Title: Protein abundance in wild-type Synechocystis sp. PCC 6803 cells grown at high CO2 [1-450 of 2250]

Wild-type cells of the unicellular cyanobacterium Synechocystis sp. PCC 6803 were grown in BG-11 medium under continuous light, aerated with 5% CO2. Whole-cell protein extracts were digested and measured after high-pH peptide fractionation. At high CO2 the cells need little of their inducible carbon-concentrating machinery.

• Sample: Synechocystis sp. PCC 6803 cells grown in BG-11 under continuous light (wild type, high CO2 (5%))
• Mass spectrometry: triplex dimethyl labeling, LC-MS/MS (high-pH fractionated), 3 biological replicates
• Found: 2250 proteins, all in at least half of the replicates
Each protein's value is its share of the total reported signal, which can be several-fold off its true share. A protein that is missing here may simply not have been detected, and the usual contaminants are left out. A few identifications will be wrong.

rank	id	description	abundance (%)
1	apcA	Allophycocyanin alpha chain	4.9
2	cpcB	C-phycocyanin beta subunit	4.2
3	apcB	Allophycocyanin beta chain	3.3
4	cpcA	C-phycocyanin alpha subunit	2.5
5	sll1621	Peroxiredoxin sll1621	1.8
6	cpcC1	Phycobilisome 32.1 kDa linker polypeptide, phycocyanin-associated, rod 1	1.6
7	cbbS	Ribulose bisphosphate carboxylase small subunit	1.5
8	groEL1	Chaperonin GroEL 1	1.5
9	atpD	ATP synthase subunit beta	1.3
10	cpcG	Phycobilisome rod-core linker polypeptide CpcG	1.2
11	slr1908	probable porin	1.1
12	slr0447	periplasmic protein, ABC-type urea transport system substrate-binding protein	1.1
13	tuf	Elongation factor Tu	0.95
14	psaF	Photosystem I reaction center subunit III	0.92
15	psaC	Photosystem I iron-sulfur center	0.89
16	psaD	Photosystem I reaction center subunit II	0.89
17	nrtA	Nitrate/nitrite binding protein NrtA	0.86
18	groEL2	Chaperonin GroEL 2	0.86
19	slr1841	probable porin	0.86
20	apcE	Phycobiliprotein ApcE	0.84
21	cbbL	Ribulose bisphosphate carboxylase large chain	0.83
22	rplL	Large ribosomal subunit protein bL12	0.79
23	apcD	Allophycocyanin subunit alpha-B	0.79
24	apcC	Phycobilisome 7.8 kDa linker polypeptide, allophycocyanin-associated, core	0.72
25	sll1070	transketolase	0.72
26	cpcC2	Phycobilisome 32.1 kDa linker polypeptide, phycocyanin-associated, rod 2	0.71
27	slr1198	antioxidant protein	0.7
28	atpA	ATP synthase subunit alpha	0.69
29	groES	Co-chaperonin GroES	0.68
30	ccmK1	Carboxysome shell protein CcmK1	0.58
31	psbU	Photosystem II extrinsic protein U	0.58
32	apcF	Allophycocyanin subunit beta-18	0.57
33	sll1694	pilin polypeptide PilA1	0.56
34	hup	DNA-binding protein HU	0.55
35	psbO	Photosystem II extrinsic protein O	0.49
36	petE	Plastocyanin	0.48
37	sll1130	unknown protein	0.48
38	psbV	Photosystem II extrinsic protein V	0.46
39	gap2	Glyceraldehyde-3-phosphate dehydrogenase 2	0.46
40	petC2	Cytochrome b6-f complex iron-sulfur subunit 2	0.46
41	cpcD	Phycobilisome 8.9 kDa linker polypeptide, phycocyanin-associated, rod	0.42
42	fbaA	Fructose-bisphosphate aldolase class 2	0.4
43	rplE	Large ribosomal subunit protein uL5	0.39
44	slr2094	D-fructose 1,6-bisphosphatase class 2/sedoheptulose 1,7-bisphosphatase	0.38
45	glnB	Nitrogen regulatory protein P-II	0.37
46	sll0654	alkaline phosphatase	0.36
47	ccmK2	Carboxysome shell protein CcmK2	0.36
48	sll0359	Sll0359 protein	0.36
49	rplA	Large ribosomal subunit protein uL1	0.35
50	slr1852	unknown protein	0.35
51	atpF	ATP synthase subunit b	0.35
52	petH	Ferredoxin--NADP reductase	0.35
53	argG	Argininosuccinate synthase	0.35
54	sll0320	probable ribonuclease D	0.34
55	trxA	Thioredoxin	0.34
56	sodB	Superoxide dismutase [Fe]	0.33
57	argS	Arginine--tRNA ligase	0.32
58	psbQ	CyanoQ	0.3
59	psaL	Photosystem I reaction center subunit XI	0.3
60	ahcY	Adenosylhomocysteinase	0.3
61	rpsR	Small ribosomal subunit protein bS18	0.29
62	rplF	Large ribosomal subunit protein uL6	0.29
63	slr1277	pilus assembly protein homologous to general secretion pathway protein D	0.29
64	slr1506	Slr1506 protein	0.29
65	pgk	Phosphoglycerate kinase	0.28
66	ndk	Nucleoside diphosphate kinase	0.28
67	lexA	Transcription regulator LexA	0.27
68	petA	Cytochrome f	0.27
69	slr0244	Slr0244 protein	0.27
70	slr1751	periplasmic carboxyl-terminal protease	0.27
71	rps1A	Small ribosomal subunit protein bS1A	0.26
72	psbC	Photosystem II CP43 reaction center protein	0.26
73	dnaK2	Chaperone protein DnaK2	0.26
74	psbB	Photosystem II CP47 reaction center protein	0.25
75	ilvD	Dihydroxy-acid dehydratase	0.25
76	sll0020	ATP-dependent Clp protease ATPase subunit	0.25
77	rplN	Large ribosomal subunit protein uL14	0.24
78	rpsI	Small ribosomal subunit protein uS9	0.24
79	psb28	Photosystem II reaction center Psb28 protein	0.23
80	fusA	Elongation factor G 1	0.23
81	tsf	Elongation factor Ts	0.23
82	sll1873	unknown protein	0.23
83	ppa	Inorganic pyrophosphatase	0.22
84	psaA	Photosystem I P700 chlorophyll a apoprotein A1	0.22
85	rplI	Large ribosomal subunit protein bL9	0.22
86	mrgA	Protein MrgA	0.21
87	grpE	Protein GrpE	0.21
88	tig	Trigger factor	0.21
89	sll0408	Putative thylakoid lumen peptidyl-prolyl cis-trans isomerase sll0408	0.21
90	slr1847	Nucleoid-associated protein slr1847	0.21
91	ccmM	Carboxysome assembly protein CcmM	0.21
92	rplM	Large ribosomal subunit protein uL13	0.21
93	psaE	Photosystem I reaction center subunit IV	0.21
94	glnA	Glutamine synthetase	0.21
95	pnp	Polyribonucleotide nucleotidyltransferase	0.21
96	rplJ	Large ribosomal subunit protein uL10	0.2
97	psaB	Photosystem I P700 chlorophyll a apoprotein A2	0.2
98	ilvC	Ketol-acid reductoisomerase (NADP(+))	0.2
99	clpP3	Probable ATP-dependent Clp protease proteolytic subunit 3	0.2
100	atpF2	ATP synthase subunit b'	0.2
101	slr1963	Orange carotenoid-binding protein	0.2
102	rplK	Large ribosomal subunit protein uL11	0.2
103	metK	S-adenosylmethionine synthase	0.19
104	sll1762	periplasmic protein, putative polar amino acid transport system substrate-binding protein	0.19
105	rpsE	Small ribosomal subunit protein uS5	0.19
106	slr0552	Slr0552 protein	0.19
107	psbD	Photosystem II D2 protein	0.18
108	hemL	Glutamate-1-semialdehyde 2,1-aminomutase	0.18
109	clpP1	ATP-dependent Clp protease proteolytic subunit 1	0.18
110	sll1785	periplasmic protein, function unknown	0.18
111	slr1472	Slr1472 protein	0.18
112	atpH	ATP synthase subunit delta	0.18
113	slr2032	hypothetical protein YCF23	0.17
114	rpoC2	DNA-directed RNA polymerase subunit beta'	0.17
115	slr1761	FKBP-type peptidyl-prolyl cis-trans isomerase, periplasmic protein	0.17
116	prk	Phosphoribulokinase	0.17
117	sll1307	periplasmic protein, function unknown	0.16
118	rpoA	DNA-directed RNA polymerase subunit alpha	0.16
119	sll1106	Sll1106 protein	0.16
120	sll1306	periplasmic protein, function unknown	0.16
121	slr1270	periplasmic protein, function unknown	0.16
122	sll0772	Uncharacterized protein sll0772	0.16
123	futA2	Iron uptake protein A2	0.16
124	sll1769	Thylakoid protein sll1769	0.15
125	psbH	Photosystem II reaction center protein H	0.15
126	acpP	Acyl carrier protein	0.15
127	slr0476	unknown protein	0.15
128	slr1251	Peptidyl-prolyl cis-trans isomerase slr1251	0.15
129	frr	Ribosome-recycling factor	0.15
130	hemF	Oxygen-dependent coproporphyrinogen-III oxidase	0.15
131	rpmC	Large ribosomal subunit protein uL29	0.15
132	rplW	Large ribosomal subunit protein uL23	0.15
133	sll0822	Sll0822 protein	0.15
134	rpsP	Small ribosomal subunit protein bS16	0.15
135	rpiA	Ribose-5-phosphate isomerase A	0.15
136	slr0923	Probable small ribosomal subunit protein cS23	0.15
137	rpsB	Small ribosomal subunit protein uS2	0.15
138	rplX	Large ribosomal subunit protein uL24	0.14
139	ssr1480	putative RNA-binding protein	0.14
140	psbA2	Photosystem II protein D1 2	0.14
141	slr0924	periplasmic protein, function unknown	0.14
142	adk1	Adenylate kinase 1	0.14
143	vipp1	Membrane-associated protein Vipp1	0.14
144	slr1160	periplasmic protein, function unknown	0.14
145	serA	D-3-phosphoglycerate dehydrogenase	0.14
146	psb27	Photosystem II lipoprotein Psb27	0.14
147	cpcL	Photosystem I-associated linker protein CpcL	0.14
148	sll0680	phosphate-binding periplasmic protein precursor (PBP)	0.14
149	slr1744	N-acetylmuramoyl-L-alanine amidase, periplasmic protein	0.13
150	clpR	Putative ATP-dependent Clp protease proteolytic subunit-like	0.13
151	cynS	Cyanate hydratase	0.13
152	ssl3364	CP12 polypeptide	0.13
153	ssr2998	hypothetical protein	0.13
154	slr1227	chloroplastic outer envelope membrane protein homolog	0.13
155	sll0837	periplasmic protein, function unknown	0.13
156	sll0588	unknown protein	0.13
157	hemE	Uroporphyrinogen decarboxylase	0.13
158	bfrA	Bacterial ferritin	0.12
159	slr0172	hypothetical protein	0.12
160	pgi	Glucose-6-phosphate isomerase	0.12
161	folE	GTP cyclohydrolase 1	0.12
162	atpG	ATP synthase gamma chain	0.12
163	rplY	Large ribosomal subunit protein bL25	0.12
164	glyA	Serine hydroxymethyltransferase	0.12
165	hpf	Ribosome hibernation promotion factor	0.12
166	sll1841	pyruvate dehydrogenase dihydrolipoamide acetyltransferase component (E2)	0.12
167	dapL	LL-diaminopimelate aminotransferase	0.12
168	efp	Elongation factor P	0.12
169	sll1380	periplasmic protein, function unknown	0.11
170	sll0529	Sll0529 protein	0.11
171	ndhI	NAD(P)H-quinone oxidoreductase subunit I	0.11
172	drgA	Protein DrgA	0.11
173	slr0288	glutamate--ammonia ligase	0.11
174	slr1367	glycogen phosphorylase	0.11
175	atpC	ATP synthase epsilon chain	0.11
176	slr1722	inosine-5-monophosphate dehydrogenase	0.11
177	slr1020	sulfolipid biosynthesis protein SqdB	0.11
178	glgC	Glucose-1-phosphate adenylyltransferase	0.11
179	rpsM	Small ribosomal subunit protein uS13	0.11
180	ssr1600	similar to anti-sigma f factor antagonist	0.11
181	rplS	Large ribosomal subunit protein bL19	0.11
182	sll1663	phycocyanin alpha phycocyanobilin lyase related protein	0.11
183	rpsG	Small ribosomal subunit protein uS7	0.1
184	slr0559	periplasmic binding protein of ABC transporter for natural amino acids	0.1
185	rpsC	Small ribosomal subunit protein uS3	0.1
186	rpsS	Small ribosomal subunit protein uS19	0.1
187	slr0455	Slr0455 protein	0.1
188	slr1934	pyruvate dehydrogenase E1 component, alpha subunit	0.1
189	sll0726	phosphoglucomutase	0.1
190	tal	Transaldolase	0.1
191	rpe	Ribulose-phosphate 3-epimerase	0.1
192	rpsK	Small ribosomal subunit protein uS11	0.1
193	slr1434	pyridine nucleotide transhydrogenase beta subunit	0.099
194	sll0430	HtpG, heat shock protein 90, molecular chaperone	0.099
195	argD	Acetylornithine aminotransferase	0.099
196	secA	Protein translocase subunit SecA	0.099
197	slr2144	periplasmic protein, function unknown	0.098
198	sll1830	unknown protein	0.097
199	ftsH4	ATP-dependent zinc metalloprotease FtsH 4	0.097
200	rpsD	Small ribosomal subunit protein uS4	0.096
201	slr0729	Thylakoid-associated protein slr0729	0.093
202	pbsA1	Heme oxygenase 1	0.092
203	sll1536	molybdopterin biosynthesis MoeB protein	0.091
204	slr0420	Slr0420 protein	0.09
205	hemC	Porphobilinogen deaminase	0.09
206	slr1854	unknown protein	0.09
207	rplO	Large ribosomal subunit protein uL15	0.09
208	ilvH	Acetolactate synthase small subunit	0.089
209	sll1559	soluble hydrogenase 42 kD subunit	0.088
210	rpoB	DNA-directed RNA polymerase subunit beta	0.088
211	slr0442	unknown protein	0.087
212	ssr1528	Ssr1528 protein	0.087
213	slr0075	Probable ATP-dependent transporter slr0075	0.086
214	fabG	3-oxoacyl-[acyl-carrier-protein] reductase	0.086
215	rpsJ	Small ribosomal subunit protein uS10	0.086
216	bfrB	Bacterioferritin BfrB	0.086
217	futA1	Iron uptake protein A1	0.085
218	rplR	Large ribosomal subunit protein uL18	0.085
219	slr0151	unknown protein	0.085
220	gpx2	Hydroperoxy fatty acid reductase Gpx2	0.082
221	slr2024	two-component response regulator CheY subfamily	0.081
222	cmpA	Bicarbonate-binding protein CmpA	0.081
223	petB	Cytochrome b6	0.081
224	slr0079	probable general secretion pathway protein E	0.08
225	ssl0352	Ssl0352 protein	0.08
226	sll0041	Putative methyl-accepting chemotaxis protein sll0041	0.08
227	sll1665	unknown protein	0.079
228	slr0947	response regulator for energy transfer from phycobilisomes to photosystems	0.079
229	chlP	Geranylgeranyl diphosphate reductase	0.079
230	sll1338	unknown protein	0.079
231	rplB	Large ribosomal subunit protein uL2	0.079
232	nusG	Transcription termination/antitermination protein NusG	0.079
233	slr2025	Slr2025 protein	0.078
234	slr1247	phosphate-binding periplasmic protein precursor (PBP)	0.078
235	slr0821	Putative sulfur carrier protein slr0821	0.078
236	slr1590	Slr1590 protein	0.077
237	sll1654	Universal stress protein Sll1654	0.076
238	cysC	Probable adenylyl-sulfate kinase	0.076
239	rplD	Large ribosomal subunit protein uL4	0.075
240	sll0227	Probable peptidyl-prolyl cis-trans isomerase sll0227	0.075
241	argJ	Arginine biosynthesis bifunctional protein ArgJ	0.075
242	slr1619	Slr1619 protein	0.074
243	ilvE	Probable branched-chain-amino-acid aminotransferase	0.073
244	ndhJ	NAD(P)H-quinone oxidoreductase subunit J	0.072
245	fabI	Enoyl-[acyl-carrier-protein] reductase [NADH] FabI	0.072
246	rpsF	Small ribosomal subunit protein bS6	0.071
247	gnd	6-phosphogluconate dehydrogenase, decarboxylating	0.071
248	rplQ	Large ribosomal subunit protein bL17	0.071
249	slr0898	ferredoxin--nitrite reductase	0.071
250	gltS	Ferredoxin-dependent glutamate synthase 2	0.07
251	psbP	CyanoP	0.07
252	icd	Isocitrate dehydrogenase [NADP]	0.069
253	rpsQ	Small ribosomal subunit protein uS17	0.069
254	ssl0467	unknown protein	0.069
255	slr0038	Slr0038 protein	0.069
256	ndhN	NAD(P)H-quinone oxidoreductase subunit N	0.069
257	eno	Enolase	0.068
258	pheT	Phenylalanine--tRNA ligase beta subunit	0.068
259	sll1837	periplasmic protein, function unknown	0.068
260	slr0848	Slr0848 protein	0.067
261	slr1853	carboxymuconolactone decarboxylase	0.067
262	tpiA	Triosephosphate isomerase	0.067
263	sll0314	periplasmic protein, function unknown	0.067
264	sll0872	unknown protein	0.067
265	sll0915	periplasmic protease	0.066
266	ssb	Single-stranded DNA-binding protein 1	0.065
267	sll1784	periplasmic protein, function unknown	0.065
268	rpsH	Small ribosomal subunit protein uS8	0.064
269	slr6039	Slr6039 protein	0.064
270	rpmE	Large ribosomal subunit protein bL31	0.064
271	gpx1	Hydroperoxy fatty acid reductase gpx1	0.063
272	slr0073	two-component sensor histidine kinase	0.063
273	sll0656	unknown protein	0.063
274	slr0431	Slr0431 protein	0.062
275	pyk2	Pyruvate kinase 2	0.062
276	slr1128	Uncharacterized protein slr1128	0.06
277	carB	Carbamoyl phosphate synthase large chain	0.06
278	sll0067	glutathione S-transferase	0.06
279	sll1979	Sll1979 protein	0.059
280	rplC	Large ribosomal subunit protein uL3	0.059
281	por	Light-dependent protochlorophyllide reductase	0.059
282	slr0708	periplasmic protein, function unknown	0.059
283	slr1301	Slr1301 protein	0.058
284	nusB	Transcription antitermination protein NusB	0.057
285	slr1272	probable porin	0.057
286	slr0058	Slr0058 protein	0.057
287	rpsO	Small ribosomal subunit protein uS15	0.056
288	slr0036	aspartate aminotransferase	0.056
289	sll1021	Flotillin family inner membrane protein sll1021	0.056
290	sll1294	methyl-accepting chemotaxis protein	0.056
291	slr1949	Thylakoid membrane protein slr1949	0.055
292	slr1859	anti-sigma f factor antagonist	0.055
293	slr1140	DegT/DnrJ/EryC1/StrS family protein	0.055
294	ssl1972	UPF0367 protein ssl1972	0.055
295	sll0982	Uncharacterized thylakoid-associated protein sll0982	0.055
296	ssr3122	Uncharacterized protein ssr3122	0.054
297	slr0731	Slr0731 protein	0.054
298	ndhH	NAD(P)H-quinone oxidoreductase subunit H	0.054
299	sll1545	glutathione S-transferase	0.054
300	ndhK1	NAD(P)H-quinone oxidoreductase subunit K 1	0.053
301	sll1561	proline oxidase	0.053
302	sll0395	phosphoglycerate mutase	0.053
303	sll5034	Sll5034 protein	0.053
304	rpmB	Large ribosomal subunit protein bL28	0.053
305	petJ	Cytochrome c6	0.053
306	sll0272	Sll0272 protein	0.053
307	sll0422	Isoaspartyl peptidase/L-asparaginase	0.053
308	bioU	(S)-8-amino-7-oxononanoate synthase BioU	0.052
309	rps1b	Small ribosomal subunit protein bS1B	0.052
310	slr1106	prohibitin	0.052
311	slr0435	biotin carboxyl carrier protein of acetyl-CoA carboxylase	0.052
312	sll1583	unknown protein	0.052
313	rplV	Large ribosomal subunit protein uL22	0.051
314	ccmK4	Carboxysome shell protein CcmK4	0.051
315	slr1944	periplasmic protein, function unknown	0.051
316	leuB	3-isopropylmalate dehydrogenase	0.051
317	rpsT	Small ribosomal subunit protein bS20	0.051
318	ndhM	NAD(P)H-quinone oxidoreductase subunit M	0.051
319	ycf48	Photosystem II assembly lipoprotein Ycf48	0.05
320	glgP	Glycogen phosphorylase	0.05
321	slr2005	periplasmic protein, function unknown	0.05
322	sll1721	pyruvate dehydrogenase E1 component, beta subunit	0.05
323	slr1406	periplasmic protein, function unknown	0.049
324	sll1298	Putative carboxymethylenebutenolidase	0.049
325	slr0670	Slr0670 protein	0.049
326	lpdA	Dihydrolipoyl dehydrogenase	0.049
327	pyrH	Uridylate kinase	0.049
328	ribH	6,7-dimethyl-8-ribityllumazine synthase	0.049
329	sll0319	periplasmic protein, function unknown	0.049
330	slr1780	Ycf54-like protein	0.049
331	sat	Sulfate adenylyltransferase	0.048
332	hhoA	Putative serine protease HhoA	0.048
333	ssl2874	Putative regulatory protein ssl2874	0.048
334	slr1322	Metalloprotease slr1322	0.048
335	valS	Valine--tRNA ligase	0.048
336	cphA	Cyanophycin synthetase	0.048
337	slr0193	RNA-binding protein	0.048
338	phaB	Acetoacetyl-CoA reductase	0.048
339	slr0001	Slr0001 protein	0.048
340	slr1909	two-component response regulator NarL subfamily	0.047
341	clpP2	ATP-dependent Clp protease proteolytic subunit 2	0.047
342	slr0322	two-component hybrid sensor and regulator	0.047
343	slr0483	Slr0483 protein	0.047
344	slr1220	Slr1220 protein	0.047
345	ycf3	Photosystem I assembly protein Ycf3	0.047
346	slr1273	Slr1273 protein	0.047
347	dnaK3	Chaperone protein dnaK3	0.046
348	rpsN	Small ribosomal subunit protein uS14	0.046
349	slr1855	unknown protein	0.046
350	sll0180	Sll0180 protein	0.046
351	slr0147	Slr0147 protein	0.046
352	slr1926	Slr1926 protein	0.046
353	chlI	Magnesium-chelatase subunit ChlI	0.045
354	zwf	Glucose-6-phosphate 1-dehydrogenase	0.045
355	sll1188	Sll1188 protein	0.045
356	sll1835	periplasmic protein, function unknown	0.045
357	sll1089	periplasmic protein, function unknown	0.045
358	slr1234	Uncharacterized HIT-like protein slr1234	0.045
359	slr0013	Slr0013 protein	0.045
360	slr0149	Slr0149 protein	0.045
361	gltB	Ferredoxin-dependent glutamate synthase 1	0.044
362	rpmA	Large ribosomal subunit protein bL27	0.044
363	sll0173	virginiamycin B hydrolase, periplasmic protein	0.044
364	gatA	Glutamyl-tRNA(Gln) amidotransferase subunit A	0.043
365	ftsZ	Cell division protein FtsZ	0.043
366	sll0759	ABC transporter ATP-binding protein	0.043
367	sll1212	GDP-mannose 4,6-dehydratase	0.043
368	slr1624	Slr1624 protein	0.043
369	sll1783	Uncharacterized protein sll1783	0.043
370	chlM	Magnesium-protoporphyrin O-methyltransferase	0.043
371	ftsH2	ATP-dependent zinc metalloprotease FtsH 2	0.043
372	slr0453	Probable phosphoketolase	0.043
373	slr1274	probable fimbrial assembly protein PilM, required for motility	0.042
374	upp	Uracil phosphoribosyltransferase	0.042
375	leuS	Leucine--tRNA ligase	0.042
376	thiC	Phosphomethylpyrimidine synthase	0.042
377	sll0934	carboxysome formation protein CcmA	0.042
378	sll0245	probable GTP binding protein	0.042
379	sll1533	twitching mobility protein	0.042
380	slr0280	Slr0280 protein	0.041
381	sll1581	hypothetical protein	0.041
382	ftsH3	ATP-dependent zinc metalloprotease FtsH 3	0.041
383	sll1483	Protein sll1483	0.041
384	slr0063	pilus biogenesis protein homologous to general secretion pathway protein E	0.041
385	rpoC1	DNA-directed RNA polymerase subunit gamma	0.04
386	pheS	Phenylalanine--tRNA ligase alpha subunit	0.04
387	gatB	Aspartyl/glutamyl-tRNA(Asn/Gln) amidotransferase subunit B	0.04
388	slr1600	Slr1600 protein	0.04
389	slr1276	Slr1276 protein	0.04
390	acnB	Aconitate hydratase B	0.04
391	sll0576	putative sugar-nucleotide epimerase/dehydratease	0.04
392	slr0645	Slr0645 protein	0.04
393	sll0043	positive phototaxis protein, homologous to chemotaxis protein CheA, two-component hybrid histidine kinase	0.039
394	sll0887	putative modulator of DNA gyrase	0.038
395	sll1358	putative oxalate decarboxylase, periplasmic protein	0.038
396	slr1846	Uncharacterized monothiol glutaredoxin ycf64-like	0.038
397	rpsU	Small ribosomal subunit protein bS21	0.038
398	gatC	Glutamyl-tRNA(Gln) amidotransferase subunit C	0.038
399	thf1	Protein Thf1	0.038
400	slr1034	Thylakoid-associated single-stranded DNA-binding protein slr1034	0.038
401	gap1	Glyceraldehyde-3-phosphate dehydrogenase 1	0.037
402	glgB	1,4-alpha-glucan branching enzyme GlgB	0.037
403	sll1283	similar to stage II sporulation protein D	0.037
404	sll1366	putative SNF2 helicase	0.037
405	comB	Probable 2-phosphosulfolactate phosphatase	0.036
406	fabF	3-oxoacyl-[acyl-carrier-protein] synthase 2	0.036
407	sll1314	putative C4-dicarboxylase binding protein, periplasmic protein	0.036
408	slr0374	Uncharacterized AAA domain-containing protein ycf46	0.036
409	pepA	Probable cytosol aminopeptidase	0.035
410	slr1540	mRNA-binding protein	0.035
411	slr0695	Slr0695 protein	0.035
412	glgA1	Glycogen synthase 1	0.035
413	proS	Proline--tRNA ligase	0.035
414	rpoZ	DNA-directed RNA polymerase subunit omega	0.035
415	clpB2	Chaperone protein ClpB 2	0.035
416	sll0781	Sll0781 protein	0.035
417	nrtC	Nitrate import ATP-binding protein NrtC	0.035
418	flpA	Protein FLAP1 homolog A	0.035
419	lysA	Diaminopimelate decarboxylase	0.035
420	infB	Translation initiation factor IF-2	0.034
421	hemB	Delta-aminolevulinic acid dehydratase	0.034
422	aspS	Aspartate--tRNA(Asp/Asn) ligase	0.034
423	glmS	Glutamine--fructose-6-phosphate aminotransferase [isomerizing]	0.034
424	cpcT	Chromophore lyase CpcT/CpeT	0.034
425	sir	Sulfite reductase [ferredoxin]	0.034
426	sll1771	protein serin-threonin phosphatase	0.034
427	gabD	Probable succinate-semialdehyde dehydrogenase [NADP(+)]	0.034
428	pyrE	Orotate phosphoribosyltransferase	0.034
429	adk2	Adenylate kinase 2	0.034
430	slr0161	twitching motility protein PilT	0.034
431	msrA1	Peptide methionine sulfoxide reductase MsrA 1	0.033
432	sll0274	Sll0274 protein	0.033
433	sll1491	Uncharacterized WD repeat-containing protein sll1491	0.033
434	rplP	Large ribosomal subunit protein uL16	0.033
435	ntcA	Global nitrogen regulator	0.033
436	slr1533	Slr1533 protein	0.033
437	sll0293	unknown protein	0.033
438	slr0743	similar to N utilization substance protein	0.032
439	gcvH	Glycine cleavage system H protein	0.032
440	ftsY	Signal recognition particle receptor FtsY	0.032
441	sll0224	amino-acid ABC transporter binding protein	0.032
442	csd	Probable cysteine desulfurase	0.032
443	aspC	Aspartate aminotransferase	0.032
444	sll1825	Aklaviketone reductase	0.032
445	purA	Adenylosuccinate synthetase	0.032
446	argZ	Bifunctional arginine dihydrolase/ornithine cyclodeaminase ArgZ	0.032
447	sll1390	Sll1390 protein	0.032
448	katG	Catalase-peroxidase	0.032
449	leuC	3-isopropylmalate dehydratase large subunit	0.032
450	glyS	Glycine--tRNA ligase beta subunit	0.032

The phycobilisome antenna dominates the list: allophycocyanin and C-phycocyanin subunits lead it, followed by a peroxiredoxin and then the linker polypeptides. Close behind are both RuBisCO subunits, GroEL chaperonins, ATP synthase, photosystem I subunits and carboxysome shell proteins. Substrate-binding proteins for nitrate (NrtA) and urea also rank high. Values are each protein's share of the total measured protein intensity, not absolute amounts.